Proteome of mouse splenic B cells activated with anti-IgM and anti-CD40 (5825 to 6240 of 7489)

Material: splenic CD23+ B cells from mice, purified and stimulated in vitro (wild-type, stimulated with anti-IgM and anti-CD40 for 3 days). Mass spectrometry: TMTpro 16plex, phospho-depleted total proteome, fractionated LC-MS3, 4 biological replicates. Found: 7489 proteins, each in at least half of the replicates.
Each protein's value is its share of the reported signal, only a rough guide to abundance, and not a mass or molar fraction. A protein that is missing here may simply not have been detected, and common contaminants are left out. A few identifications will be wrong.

5825. F-box only protein 28 (Fbxo28) | 25 ppm
5826. Lysophospholipid acyltransferase 5 (Lpcat3) | 25 ppm
5827. NEDD4-binding protein 2-like 1 (N4bp2l1) | 25 ppm
5828. Neurobeachin (Nbea) | 24 ppm
5829. N6-Methyl-AMP deaminase (Mapda) | 24 ppm
5830. Rab-like protein 3 (Rabl3) | 24 ppm
5831. Ptms protein (Ptms) | 24 ppm
5832. Nuclear distribution protein nudE homolog 1 (Nde1) | 24 ppm
5833. Ataxin-7-like protein 3B (Atxn7l3b) | 24 ppm
5834. Forkhead box M1 (Foxm1) | 24 ppm
5835. Ras-related protein R-Ras (Rras) | 24 ppm
5836. E3 ubiquitin-protein ligase RNF10 (Rnf10) | 24 ppm
5837. Guanine nucleotide-binding protein G(I)/G(S)/G(O) subunit gamma-2 (Gng2) | 24 ppm
5838. Mitochondrial translational initiation factor 3 (Mtif3) | 24 ppm
5839. DnaJ homolog subfamily C member 25 (Dnajc25) | 24 ppm
5840. Protein farnesyltransferase subunit beta (Fntb) | 24 ppm
5841. GTP-binding protein 2 (Gtpbp2) | 24 ppm
5842. tRNA selenocysteine 1-associated protein 1 (Trnau1ap) | 24 ppm
5843. Large ribosomal subunit protein mL63 (Mrpl57) | 24 ppm
5844. SH3KBP1-binding protein 1 (Shkbp1) | 24 ppm
5845. Transmembrane protein 131-like (Tmem131l) | 24 ppm
5846. Adhesion G protein-coupled receptor E1 (Adgre1) | 24 ppm
5847. Aprataxin (Aptx) | 24 ppm
5848. Cysteine protease (Atg4a) | 24 ppm
5849. E3 ubiquitin-protein ligase TRIM11 (Trim11) | 24 ppm
5850. Splicing factor YJU2 (Yju2) | 24 ppm
5851. Polycomb group RING finger protein 1 (Pcgf1) | 24 ppm
5852. Eukaryotic translation initiation factor 4E-binding protein 2 (Eif4ebp2) | 24 ppm
5853. Cytoplasmic dynein 2 heavy chain 1 (Dync2h1) | 24 ppm
5854. WD repeat domain-containing protein 83 (Wdr83) | 24 ppm
5855. Beta-galactoside alpha-2,6-sialyltransferase 1 (St6gal1) | 24 ppm
5856. Zinc finger and BTB domain-containing protein 44 (Zbtb44) | 24 ppm
5857. Myeloid/lymphoid or mixed-lineage leukemia (Mllt6) | 24 ppm
5858. Histone H2B type 3-B (H2bc26) | 24 ppm
5859. Inactive histone-lysine N-methyltransferase 2E (Kmt2e) | 24 ppm
5860. Partitioning defective 6 homolog beta (Pard6b) | 24 ppm
5861. START domain-containing protein 10 (Stard10) | 24 ppm
5862. Torsin-2A (Tor2a) | 24 ppm
5863. Phosphopantothenoylcysteine decarboxylase (Ppcdc) | 24 ppm
5864. Inositol polyphosphate 5-phosphatase K (Inpp5k) | 24 ppm
5865. Zinc finger protein 511 (Znf511) | 24 ppm
5866. Gamma-tubulin complex component 5 (Tubgcp5) | 24 ppm
5867. Zinc finger MIZ domain-containing protein 2 (Zmiz2) | 24 ppm
5868. Regulator of sex limited protein 1 (Rsl1) | 24 ppm
5869. Intersectin-1 (Itsn1) | 24 ppm
5870. Uncharacterized protein (Nemp1) | 24 ppm
5871. Protein phosphatase Slingshot homolog 1 (Ssh1) | 24 ppm
5872. E3 ubiquitin-protein ligase Trim36 (Trim36) | 24 ppm
5873. Uncharacterized protein (Slc7a5) | 24 ppm
5874. RIKEN cDNA 2700097O09 gene (2700097O09Rik) | 23 ppm
5875. Zinc finger protein 335 (Znf335) | 23 ppm
5876. Protein Jumonji (Jarid2) | 23 ppm
5877. Leydig cell tumor 10 kDa protein homolog (D8Ertd738e) | 23 ppm
5878. Transmembrane protein 11, mitochondrial (Tmem11) | 23 ppm
5879. Acylphosphatase (Acyp1) | 23 ppm
5880. Partner of Y14 and mago (Pym1) | 23 ppm
5881. SH3 domain-containing protein (Eps8) | 23 ppm
5882. Mitochondrial nucleoid-associated protein 1 (Mtnap1) | 23 ppm
5883. Tubulin epsilon chain (Tube1) | 23 ppm
5884. Prefoldin subunit 4 (Pfdn4) | 23 ppm
5885. UPF0488 protein C8orf33 homolog (Q3U6N9) | 23 ppm
5886. Zinc finger protein 513 (Znf513) | 23 ppm
5887. Mediator of RNA polymerase II transcription subunit 21 (Med21) | 23 ppm
5888. Syndecan-4 (Sdc4) | 23 ppm
5889. Tumor protein p53-inducible protein 11 (Trp53i11) | 23 ppm
5890. Ras-related protein Rab-3 (Rab3c) | 23 ppm
5891. Zinc finger protein 865 (Znf865) | 23 ppm
5892. GEL complex subunit OPTI (Rab5if) | 23 ppm
5893. Glrx2 protein (Glrx2) | 23 ppm
5894. Oxysterols receptor LXR-beta (Nr1h2) | 23 ppm
5895. 2-oxoglutarate and iron-dependent oxygenase domain-containing protein 3 (Ogfod3) | 23 ppm
5896. NECAP endocytosis associated 1 (Necap1) | 23 ppm
5897. Mixed lineage kinase domain-like protein (Mlkl) | 23 ppm
5898. Aberrantly recombined kappa chain Vk8/J1 region (A2N494) | 23 ppm
5899. Methionyl-tRNA formyltransferase, mitochondrial (Mtfmt) | 23 ppm
5900. Uncharacterized protein (Appl2) | 23 ppm
5901. Alpha-1,3-mannosyl-glycoprotein 4-beta-N-acetylglucosaminyltransferase A (Mgat4a) | 23 ppm
5902. Uncharacterized protein (St8sia6) | 23 ppm
5903. Mitochondrial mRNA pseudouridine synthase Rpusd3 (Rpusd3) | 23 ppm
5904. Neurocalcin-delta (Ncald) | 23 ppm
5905. Mitogen-activated protein kinase kinase kinase 3 (Map3k3) | 23 ppm
5906. Chloride channel protein (Clcn3) | 23 ppm
5907. Phospholipase A2 (Gm28042) | 23 ppm
5908. Metaxin (Mtx3) | 23 ppm
5909. Mitochondrial ribosome-associated GTPase 2 (Mtg2) | 23 ppm
5910. Reticulocalbin-1 (Rcn1) | 23 ppm
5911. Copper chaperone for superoxide dismutase (Ccs) | 23 ppm
5912. FAD-dependent oxidoreductase domain-containing protein 2 (Foxred2) | 23 ppm
5913. RWD domain-containing protein 2B (Rwdd2b) | 23 ppm
5914. Ubiquinol-cytochrome-c reductase complex assembly factor 3 (Uqcc3) | 23 ppm
5915. IgM heavy chain VDJ region (X5J5B7) | 23 ppm
5916. PID domain-containing protein (Fam43a) | 23 ppm
5917. Threonine synthase-like 1 (Thnsl1) | 23 ppm
5918. INO80 complex subunit D (Ino80d) | 23 ppm
5919. Large ribosomal subunit protein mL52 (Mrpl52) | 23 ppm
5920. Anion exchange protein (Slc4a2) | 23 ppm
5921. Ubiquitin carboxyl-terminal hydrolase 12 (Usp12) | 23 ppm
5922. C-type lectin domain family 2 member I (Clec2i) | 23 ppm
5923. Pyridine nucleotide-disulfide oxidoreductase domain-containing protein 1 (Pyroxd1) | 23 ppm
5924. t-SNARE coiled-coil homology domain-containing protein (Stx6) | 23 ppm
5925. Uncharacterized protein (Slc25a15) | 23 ppm
5926. Protein fem-1 homolog B (Fem1b) | 22 ppm
5927. TRAF3 interacting protein 2 (Traf3ip2) | 22 ppm
5928. Coiled-coil domain-containing protein 53 (Washc3) | 22 ppm
5929. Leucine-rich repeat-containing protein 42 (Lrrc42) | 22 ppm
5930. PHD finger protein 19 (Phf19) | 22 ppm
5931. Aes protein (Tle5) | 22 ppm
5932. Tetraspanin (Cd82) | 22 ppm
5933. Rho GTPase activating protein 5 (Arhgap5) | 22 ppm
5934. FMR1-interacting protein NUFIP1 (Nufip1) | 22 ppm
5935. Large ribosomal subunit protein mL66 (Mrps18a) | 22 ppm
5936. Uridylate-specific endoribonuclease (Endou) | 22 ppm
5937. Phosphoglycerate mutase (Bpgm) | 22 ppm
5938. Dual specificity protein phosphatase (Dusp3) | 22 ppm
5939. Guanine nucleotide-binding protein G(I)/G(S)/G(T) subunit beta-3 (Gnb3) | 22 ppm
5940. DNA polymerase lambda (Poll) | 22 ppm
5941. Y-box-binding protein 3 (Ybx3) | 22 ppm
5942. WD_REPEATS_REGION domain-containing protein (Ercc8) | 22 ppm
5943. ADP-ribosylation factor-like protein 5C (Arl5c) | 22 ppm
5944. WD repeat-containing protein 13 (Wdr13) | 22 ppm
5945. rRNA-processing protein FCF1 homolog (Fcf1) | 22 ppm
5946. Mitochondrial fission factor (Mff) | 22 ppm
5947. Fanconi-associated nuclease 1 (Fan1) | 22 ppm
5948. Mth938 domain-containing protein (Aamdc) | 22 ppm
5949. Equilibrative nucleoside transporter 3 (Slc29a3) | 22 ppm
5950. Probable methyltransferase-like protein 25 (Mettl25) | 22 ppm
5951. Large ribosomal subunit protein bL33m (Mrpl33) | 22 ppm
5952. Tyrosine-protein phosphatase non-receptor type 22 (Ptpn22) | 22 ppm
5953. Kinesin-like protein KIF1B (Kif1b) | 22 ppm
5954. Active regulator of SIRT1 (Rps19bp1) | 22 ppm
5955. DNA helicase MCM8 (Mcm8) | 22 ppm
5956. F-box only protein 46 (Fbxo46) | 22 ppm
5957. Biotin--protein ligase (Hlcs) | 22 ppm
5958. Cysteine and histidine-rich protein 1 (Cyhr1) | 22 ppm
5959. Protein-arginine deiminase (Padi2) | 22 ppm
5960. Centromere protein R (Itgb3bp) | 22 ppm
5961. Receptor expression-enhancing protein 5 (Reep5) | 22 ppm
5962. Zinc finger and BTB domain-containing protein 2 (Zbtb2) | 22 ppm
5963. Cyclin-dependent kinase inhibitor 1B (Cdkn1b) | 22 ppm
5964. G2/mitotic-specific cyclin-B2 (Ccnb2) | 22 ppm
5965. WW domain-containing oxidoreductase (Wwox) | 22 ppm
5966. Alpha-1,2-mannosyltransferase ALG9 (Alg9) | 22 ppm
5967. Synaptogyrin-2 (Syngr2) | 22 ppm
5968. CDC42 small effector protein 2 (Cdc42se2) | 22 ppm
5969. Ubiquitin-conjugating enzyme E2 A (Ube2a) | 22 ppm
5970. Ubiquitin-like protein 5 (Ubl5) | 22 ppm
5971. SNF-related serine/threonine-protein kinase (Snrk) | 22 ppm
5972. 5-hydroxymethyl-dUMP N-hydrolase (Dnph1) | 22 ppm
5973. Metallothionein-1 (Mt1) | 22 ppm
5974. Zinc finger protein 260 (Znf260) | 22 ppm
5975. Succinate dehydrogenase assembly factor 2, mitochondrial (Sdhaf2) | 22 ppm
5976. RNA ligase 1 (Rlig1) | 22 ppm
5977. Cytochrome c oxidase subunit 6A1, mitochondrial (Cox6a1) | 22 ppm
5978. Coiled-coil domain-containing protein 137 (Ccdc137) | 22 ppm
5979. Trop-1 protein (Q8CG12) | 22 ppm
5980. Alpha-mannosidase (Man2a2) | 22 ppm
5981. LYR motif-containing protein 2 (Lyrm2) | 22 ppm
5982. Zinc fingers and homeoboxes protein 1 (Zhx1) | 22 ppm
5983. Integrin beta-1-binding protein 1 (Itgb1bp1) | 22 ppm
5984. Phosphodiesterase (Pde3b) | 22 ppm
5985. Uncharacterized protein (Hps4) | 22 ppm
5986. Oligosaccharyltransferase complex subunit OSTC (Ostc) | 22 ppm
5987. 3-hydroxy-3-methylglutaryl-coenzyme A reductase (Hmgcr) | 22 ppm
5988. Pyridoxal phosphate phosphatase PHOSPHO2 (Phospho2) | 21 ppm
5989. Rho guanine nucleotide exchange factor 3 (Arhgef3) | 21 ppm
5990. DNA repair protein XRCC3 (Xrcc3) | 21 ppm
5991. Octanoyl-[acyl-carrier-protein]:protein N-octanoyltransferase LIPT2, mitochondrial (Lipt2) | 21 ppm
5992. Zinc finger protein 455 (Zfp455) | 21 ppm
5993. Ankyrin repeat domain-containing protein 49 (Ankrd49) | 21 ppm
5994. Transmembrane protein 106B (Tmem106b) | 21 ppm
5995. AarF domain-containing protein kinase 1 (Adck1) | 21 ppm
5996. T-cell surface antigen CD2 (Cd2) | 21 ppm
5997. Ubiquitin carboxyl-terminal hydrolase 30 (Usp30) | 21 ppm
5998. Unconventional myosin-XIX (Myo19) | 21 ppm
5999. Mitogen-activated protein kinase 9 (Mapk9) | 21 ppm
6000. Antigen-presenting glycoprotein CD1d1 (Cd1d1) | 21 ppm
6001. SOSS complex subunit C (Inip) | 21 ppm
6002. UDP-N-acetylglucosamine--dolichyl-phosphate N-acetylglucosaminephosphotransferase (Dpagt1) | 21 ppm
6003. Catenin delta-1 (Ctnnd1) | 21 ppm
6004. Neuronal apoptosis inhibitory protein 2 (Naip2) | 21 ppm
6005. Thioredoxin domain-containing protein 17 (Txndc17) | 21 ppm
6006. Protein FAM118A (Fam118a) | 21 ppm
6007. DnaJ homolog subfamily C member 21 (Dnajc21) | 21 ppm
6008. Phosphatidylserine decarboxylase proenzyme, mitochondrial (Pisd) | 21 ppm
6009. WD and tetratricopeptide repeats protein 1 (Wdtc1) | 21 ppm
6010. Glutaredoxin-like protein C5orf63 homolog (Q9CWB7) | 21 ppm
6011. Aryl hydrocarbon receptor (Ahr) | 21 ppm
6012. Cytoplasmic phosphatidylinositol transfer protein 1 (Pitpnc1) | 21 ppm
6013. Charged multivesicular body protein 1a (Chmp1a) | 21 ppm
6014. MARVEL domain-containing protein (Cmtm3) | 21 ppm
6015. F-box only protein 5 (Fbxo5) | 21 ppm
6016. Transcription factor TFIIIB component B'' homolog (Bdp1) | 21 ppm
6017. Kinesin light chain 3 (Klc3) | 21 ppm
6018. Protein SCO1 homolog, mitochondrial (Sco1) | 21 ppm
6019. Vacuole membrane protein 1 (Vmp1) | 21 ppm
6020. Kelch-like protein 2 (Klhl2) | 21 ppm
6021. Mitogen-activated protein kinase kinase kinase 2 (Map3k2) | 21 ppm
6022. Transmembrane protein 134 (Tmem134) | 21 ppm
6023. Tumor necrosis factor alpha-induced protein 8-like protein 2 (Tnfaip8l2) | 21 ppm
6024. UPF0461 protein C5orf24 homolog (Q80X32) | 21 ppm
6025. Predicted gene 45785 (Gm45785) | 21 ppm
6026. Amphoterin-induced protein 2 (Amigo2) | 21 ppm
6027. Rho family-interacting cell polarization regulator 1 (Ripor1) | 21 ppm
6028. Small ribosomal subunit protein mS34 (Mrps34) | 21 ppm
6029. Programmed cell death protein 1 (Pdcd1) | 21 ppm
6030. Armadillo repeat-containing protein 7 (Armc7) | 21 ppm
6031. Mitochondrial import receptor subunit TOM5 homolog (Tomm5) | 21 ppm
6032. Mitochondrial import inner membrane translocase subunit TIM17 (Timm17b) | 21 ppm
6033. Alpha-actin (Aa 40-375) (Acta1) | 21 ppm
6034. Protein N-lysine methyltransferase METTL21D (Vcpkmt) | 21 ppm
6035. Histone-lysine N-methyltransferase SUV39H2 (Suv39h2) | 21 ppm
6036. NF-kappa-B inhibitor zeta (Nfkbiz) | 21 ppm
6037. AP-1 complex subunit sigma-3 (Ap1s3) | 21 ppm
6038. Large ribosomal subunit protein uL29 (Rpl35) | 21 ppm
6039. Small integral membrane protein 15 (Smim15) | 21 ppm
6040. NADH dehydrogenase [ubiquinone] 1 alpha subcomplex subunit 3 (Ndufa3) | 21 ppm
6041. Uncharacterized protein KIAA1143 homolog (Q8K039) | 21 ppm
6042. Derlin (Derl1) | 21 ppm
6043. UPF0711 protein C18orf21 homolog (Q5XFZ0) | 21 ppm
6044. GPI ethanolamine phosphate transferase 3, catalytic subunit (Pigo) | 21 ppm
6045. L antigen family, member 3 (Lage3) | 21 ppm
6046. Dnajc30 protein (Dnajc30) | 21 ppm
6047. Ribonuclease H2 subunit C (Rnaseh2c) | 21 ppm
6048. E3 ubiquitin-protein ligase ZNRF2 (Znrf2) | 21 ppm
6049. Rhombotin-2 (Lmo2) | 21 ppm
6050. DNA segment, Chr 17, human D6S53E (D17H6S53E) | 21 ppm
6051. Ubiquitin carboxyl-terminal hydrolase 22 (Usp22) | 21 ppm
6052. Homeobox protein PKNOX1 (Pknox1) | 21 ppm
6053. RING-type E3 ubiquitin transferase (Mkrn1) | 21 ppm
6054. Ras-related protein Rab-6B (Rab6b) | 21 ppm
6055. Mitochondrial ribosomal protein S21 (Mrps21) | 20 ppm
6056. Protein NATD1 (Natd1) | 20 ppm
6057. AP-4 complex subunit mu-1 (Ap4m1) | 20 ppm
6058. Glycine cleavage system H protein, mitochondrial (Gcsh) | 20 ppm
6059. Microsomal signal peptidase 12 kDa subunit (Spcs1) | 20 ppm
6060. Ectonucleoside triphosphate diphosphohydrolase 7 (Entpd7) | 20 ppm
6061. Complex I assembly factor TMEM126B, mitochondrial (Tmem126b) | 20 ppm
6062. RIKEN cDNA 0610009B22 gene (0610009B22Rik) | 20 ppm
6063. Membrane-spanning 4-domains, subfamily A, member 4C (Ms4a4c) | 20 ppm
6064. TCF3 fusion partner homolog (Tfpt) | 20 ppm
6065. Chromatin modifying protein 6 (Chmp6) | 20 ppm
6066. Tyrosine-protein kinase HCK (Hck) | 20 ppm
6067. Nuclear distribution protein nudE-like 1 (Ndel1) | 20 ppm
6068. Zinc transporter 6 (Slc30a6) | 20 ppm
6069. Methylcytosine dioxygenase TET3 (Tet3) | 20 ppm
6070. Bridge-like lipid transfer protein family member 2 (Bltp2) | 20 ppm
6071. FAM178 domain-containing protein (Slf2) | 20 ppm
6072. Alpha/beta hydrolase domain-containing protein 17A (Abhd17a) | 20 ppm
6073. Tyrosine-protein kinase receptor (Insr) | 20 ppm
6074. RNA-binding protein with multiple-splicing (Rbpms) | 20 ppm
6075. Trichoplein keratin filament-binding protein (Tchp) | 20 ppm
6076. Serine/threonine-protein phosphatase 6 regulatory subunit 2 (Ppp6r2) | 20 ppm
6077. U5 small nuclear ribonucleoprotein TSSC4 (Tssc4) | 20 ppm
6078. D-aminoacyl-tRNA deacylase 1 (Dtd1) | 20 ppm
6079. Regulator of telomere elongation helicase 1 (Rtel1) | 20 ppm
6080. Tensin-3 (Tns3) | 20 ppm
6081. Ceramide glucosyltransferase (Ugcg) | 20 ppm
6082. DNA polymerase zeta catalytic subunit (Rev3l) | 20 ppm
6083. tRNA-dihydrouridine synthase (Dus4l) | 20 ppm
6084. Phosphomevalonate kinase (Pmvk) | 20 ppm
6085. Uncharacterized protein C3orf38 homolog (Q3TTL0) | 20 ppm
6086. Elongation factor 1-alpha 2 (Eef1a2) | 20 ppm
6087. Thiosulfate sulfurtransferase/rhodanese-like domain-containing protein 2 (Tstd2) | 20 ppm
6088. Integrin alpha-V (Itgav) | 20 ppm
6089. Uncharacterized protein (Pla2g6) | 20 ppm
6090. Hydroxyacylglutathione hydrolase-like protein (Haghl) | 20 ppm
6091. Neurl4 protein (Neurl4) | 20 ppm
6092. Uracil-DNA glycosylase (Ung) | 20 ppm
6093. Ribonuclease P protein subunit p20 (Pop7) | 20 ppm
6094. Membrane-spanning 4-domains subfamily A member 6C (Ms4a6c) | 20 ppm
6095. Calpain catalytic domain-containing protein (Capn5) | 20 ppm
6096. Ataxin-7-like protein 3 (Atxn7l3) | 20 ppm
6097. MAGE family member D2 (Maged2) | 20 ppm
6098. Transmembrane emp24 domain-containing protein 4 (Tmed4) | 20 ppm
6099. CtBP-interacting BTB zinc finger protein (Zbtb38) | 20 ppm
6100. Glutamate-rich protein 1 (Erich1) | 20 ppm
6101. SURF1-like protein (Surf1) | 20 ppm
6102. Uridine diphosphate glucose pyrophosphatase NUDT14 (Nudt14) | 20 ppm
6103. PHD and RING finger domain-containing protein 1 (Phrf1) | 20 ppm
6104. Solute carrier family 2, facilitated glucose transporter member 1 (Slc2a1) | 20 ppm
6105. Lactadherin (Mfge8) | 20 ppm
6106. Ferredoxin-2, mitochondrial (Fdx2) | 20 ppm
6107. Ubiquitin-fold modifier 1 (Ufm1) | 19 ppm
6108. Repressor of RNA polymerase III transcription MAF1 homolog (Maf1) | 19 ppm
6109. Histone chaperone ASF1B (Asf1b) | 19 ppm
6110. MKIAA0012 protein (Tlr1) | 19 ppm
6111. Type 2 phosphatidylinositol 4,5-bisphosphate 4-phosphatase (Pip4p2) | 19 ppm
6112. RAD51-associated protein 1 (Rad51ap1) | 19 ppm
6113. Transcription factor E4F1 (E4f1) | 19 ppm
6114. Thymosin beta 15b-like (Tmsb15l) | 19 ppm
6115. USF1 protein (USF1) | 19 ppm
6116. Rab-like protein 2A (Rabl2) | 19 ppm
6117. Ubiquinone biosynthesis protein COQ4 homolog, mitochondrial (Coq4) | 19 ppm
6118. Zinc finger protein Pegasus (Ikzf5) | 19 ppm
6119. High affinity cAMP-specific and IBMX-insensitive 3',5'-cyclic phosphodiesterase 8A (Pde8a) | 19 ppm
6120. Leucine-rich repeat-containing protein 14 (Lrrc14) | 19 ppm
6121. DmX-like protein 2 (Dmxl2) | 19 ppm
6122. Uncharacterized protein (Laptm5) | 19 ppm
6123. RNA-binding protein 42 (Rbm42) | 19 ppm
6124. Fascin (Fscn1) | 19 ppm
6125. Alpha-ketoglutarate dehydrogenase component 4 (Kgd4) | 19 ppm
6126. Protein LLP homolog (Llph) | 19 ppm
6127. Transformer-2 protein homolog alpha (Tra2a) | 19 ppm
6128. Structure-specific endonuclease subunit EME1 (Eme1) | 19 ppm
6129. Asxl2 protein (Asxl2) | 19 ppm
6130. Cell cycle checkpoint control protein RAD9A (Rad9a) | 19 ppm
6131. Uncharacterized protein C1orf198 homolog (Q8C3W1) | 19 ppm
6132. CDP-diacylglycerol--glycerol-3-phosphate 3-phosphatidyltransferase, mitochondrial (Pgs1) | 19 ppm
6133. Protein cramped-like (Cramp1) | 19 ppm
6134. Non-homologous end-joining factor 1 (Nhej1) | 19 ppm
6135. MOB kinase activator 3A (Mob3a) | 19 ppm
6136. Zinc finger HIT domain-containing protein 3 (Znhit3) | 19 ppm
6137. Mitogen-activated protein kinase kinase kinase 8 (Map3k8) | 19 ppm
6138. Endoribonuclease ZC3H12A (Zc3h12a) | 19 ppm
6139. Sidoreflexin (Sfxn2) | 19 ppm
6140. STAGA complex 65 subunit gamma (Supt7l) | 19 ppm
6141. Nqo1 protein (Nqo1) | 19 ppm
6142. Thiosulfate sulfurtransferase/rhodanese-like domain-containing protein 3 (Tstd3) | 19 ppm
6143. Triple functional domain protein (Trio) | 19 ppm
6144. SAC3 domain-containing protein 1 (Sac3d1) | 19 ppm
6145. DCN1-like protein 2 (Dcun1d2) | 19 ppm
6146. Unconventional myosin-Ia (Myo1a) | 19 ppm
6147. MORF4 family-associated protein 1 (Mrfap1) | 19 ppm
6148. Methyl-CpG-binding domain protein 4 (Mbd4) | 19 ppm
6149. ADP-ribosylation factor-like protein 5A (Arl5a) | 19 ppm
6150. Exocyst complex component 6B (Exoc6b) | 19 ppm
6151. Predicted gene 29094 (Gm29094) | 19 ppm
6152. Ring finger and WD repeat domain 2 (Cop1) | 19 ppm
6153. Diazepam binding inhibitor (Dbi) | 19 ppm
6154. LOC72520 protein (LOC72520) | 19 ppm
6155. UPF0688 protein C1orf174 homolog (Q80WR5) | 19 ppm
6156. Calcium load-activated calcium channel (Tmco1) | 19 ppm
6157. E3 ubiquitin-protein ligase TRIM8 (Trim8) | 19 ppm
6158. Leukemia associated gene protein (Mllt1) | 19 ppm
6159. Gem-associated protein 6 (Gemin6) | 19 ppm
6160. Nicotinamide riboside kinase 1 (Nmrk1) | 19 ppm
6161. Periostin (Postn) | 19 ppm
6162. Zinc finger protein 385A (Znf385a) | 19 ppm
6163. Piezo-type mechanosensitive ion channel component (Piezo1) | 19 ppm
6164. Beta-1,3-glucosyltransferase (B3glct) | 19 ppm
6165. Apoptosis-stimulating of p53 protein 2 (Tp53bp2) | 19 ppm
6166. Dipeptidyl peptidase 2 (Dpp7) | 19 ppm
6167. E3 ubiquitin-protein ligase MIB2 (Mib2) | 19 ppm
6168. Histone H1.1 (H1-1) | 19 ppm
6169. Clk4 protein (Clk4) | 19 ppm
6170. Prelamin-A/C (Lmna) | 19 ppm
6171. Adenosine 3'-phospho 5'-phosphosulfate transporter 1 (Slc35b2) | 19 ppm
6172. Peroxynitrite isomerase THAP4 (Thap4) | 19 ppm
6173. Zinc finger protein 120 (Zfp120) | 19 ppm
6174. E3 ISG15--protein ligase Herc6 (Herc6) | 19 ppm
6175. Ceramide kinase (Cerk) | 19 ppm
6176. 3-beta-hydroxysteroid-Delta(8),Delta(7)-isomerase (Ebp) | 19 ppm
6177. Transmembrane protein 135 (Tmem135) | 19 ppm
6178. Cytosolic carboxypeptidase 1 (Agtpbp1) | 19 ppm
6179. Mitochondrial ribosome-associated GTPase 1 (Mtg1) | 19 ppm
6180. cDNA sequence BC003885 (Rsl24d1) | 19 ppm
6181. RNA/RNP complex-1-interacting phosphatase (Dusp11) | 18 ppm
6182. RING-type domain-containing protein (Rffl) | 18 ppm
6183. Mediator of RNA polymerase II transcription subunit 9 (Med9) | 18 ppm
6184. B-cell translocation gene 1 protein (Btg1) | 18 ppm
6185. RNA-binding protein 12B-A (Rbm12b1) | 18 ppm
6186. RING-type E3 ubiquitin transferase (Rnf126) | 18 ppm
6187. Mitochondrial ribonuclease P catalytic subunit (Prorp) | 18 ppm
6188. Myosin-14 (Myh14) | 18 ppm
6189. Gfi1b protein (Gfi1b) | 18 ppm
6190. Protein transport protein Sec61 subunit beta (Sec61b) | 18 ppm
6191. DNA polymerase eta (Polh) | 18 ppm
6192. Casein kinase I isoform gamma-1 (Csnk1g1) | 18 ppm
6193. Cisd3 protein (Cisd3) | 18 ppm
6194. Uncharacterized protein (Cluap1) | 18 ppm
6195. FYVE, RhoGEF and PH domain-containing protein 6 (Fgd6) | 18 ppm
6196. Transcription initiation factor TFIID subunit 8 (Taf8) | 18 ppm
6197. UBC core domain-containing protein (Ube2e1) | 18 ppm
6198. Zinc finger protein 871 (Zfp871) | 18 ppm
6199. Phosphorylase b kinase gamma catalytic chain, liver/testis isoform (Phkg2) | 18 ppm
6200. Syntrophin, basic 2 (Sntb2) | 18 ppm
6201. Peroxisomal leader peptide-processing protease (Tysnd1) | 18 ppm
6202. Mediator of RNA polymerase II transcription subunit 28 (Med28) | 18 ppm
6203. ER membrane protein complex subunit 5 (Mmgt1) | 18 ppm
6204. N-lysine methyltransferase SMYD2 (Smyd2) | 18 ppm
6205. Immunity-related GTPase family member b2-b1 tandem (Irgb2-b1) | 18 ppm
6206. Centromere protein T (Cenpt) | 18 ppm
6207. Cyclin-dependent kinases regulatory subunit (Cks2) | 18 ppm
6208. Peroxisomal ATPase PEX6 (Pex6) | 18 ppm
6209. Interleukin-4 receptor subunit alpha (Il4ra) | 18 ppm
6210. Alpha-ketoglutarate-dependent dioxygenase alkB homolog 7, mitochondrial (Alkbh7) | 18 ppm
6211. Bromo adjacent homology domain-containing 1 protein (Bahd1) | 18 ppm
6212. Pannexin (Panx1) | 18 ppm
6213. Tyrosine-protein kinase Fgr (Fgr) | 18 ppm
6214. IgM heavy chain VDJ region (X5J577) | 18 ppm
6215. UBX domain-containing protein 2B (Ubxn2b) | 18 ppm
6216. Cryptochrome-2 (Cry2) | 18 ppm
6217. DNA repair protein-complementing XP-G cells homolog (Ercc5) | 18 ppm
6218. Cyclic GMP-AMP phosphodiesterase SMPDL3A (Smpdl3a) | 18 ppm
6219. tRNA-splicing endonuclease subunit Sen2 (Tsen2) | 18 ppm
6220. Heterogeneous nuclear ribonucleoprotein L-like (Hnrnpll) | 18 ppm
6221. Ankyrin repeat domain 39 (Ankrd39) | 18 ppm
6222. Protein FAM117A (Fam117a) | 18 ppm
6223. Zinc finger protein 354B (Znf354b) | 18 ppm
6224. Microtubule nucleation factor SSNA1 (Ssna1) | 18 ppm
6225. Autophagy-related protein 9 (Atg9a) | 18 ppm
6226. Calcineurin B homologous protein 1 (Chp1) | 18 ppm
6227. RIKEN cDNA 9530068E07 gene (9530068E07Rik) | 18 ppm
6228. Abasic site processing protein HMCES (Hmces) | 18 ppm
6229. NF-kappa-B inhibitor alpha (Nfkbia) | 18 ppm
6230. Exo-alpha-sialidase (Neu3) | 18 ppm
6231. Ubiquitin carboxyl-terminal hydrolase 37 (Usp37) | 18 ppm
6232. Fdx1 protein (Fdx1) | 18 ppm
6233. Ig-like domain-containing protein (Cd83) | 18 ppm
6234. BTB domain-containing protein (Kbtbd2) | 18 ppm
6235. Dystonin (Dst) | 18 ppm
6236. Zinc finger protein 668 (Znf668) | 18 ppm
6237. N-terminal Xaa-Pro-Lys N-methyltransferase 1 (Ntmt1) | 18 ppm
6238. Protein lin-37 homolog (Lin37) | 18 ppm
6239. Cysteine-rich protein 2-binding protein (Kat14) | 18 ppm
6240. Tetratricopeptide repeat protein 32 (Ttc32) | 18 ppm